# Oryza sativa 2-Cys peroxiredoxin BAS1, chloroplastic (BAS1)

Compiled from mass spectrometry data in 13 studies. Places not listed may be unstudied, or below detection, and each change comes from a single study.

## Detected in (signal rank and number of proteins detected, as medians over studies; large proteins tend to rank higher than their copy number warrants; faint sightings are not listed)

• leaf  rank 18 of 4500 (8 studies, middle half 13 to 31)
• seedling  rank 22 of 4200 (1 study)
• leaf (Oryza sativa with Schizotetranychus oryzae)  rank 17 of 510 (1 study)
• leaf (Oryza sativa with Magnaporthe oryzae)  rank 45 of 2300 (1 study)
• shoot (Oryza sativa with Rhizoctonia solani)  rank 77 of 4300 (1 study)
• shoot  rank 81 of 4300 (1 study)
• seed  rank 160 of 6000 (1 study)
• cultured cells  rank 490 of 1900 (1 study)
• anther  rank 880 of 1600 (1 study)

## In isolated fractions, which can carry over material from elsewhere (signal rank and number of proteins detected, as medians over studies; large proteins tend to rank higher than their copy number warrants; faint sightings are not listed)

• mature grain, starch granules  rank 270 of 1200 (1 study)
• shoot, extracellular vesicles  rank 540 of 3900 (1 study)
• shoot, extracellular vesicles (Oryza sativa with Rhizoctonia solani)  rank 540 of 3300 (1 study)

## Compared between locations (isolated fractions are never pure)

• seed vs leaf — Oryza sativa — 1.5x lower (n=3)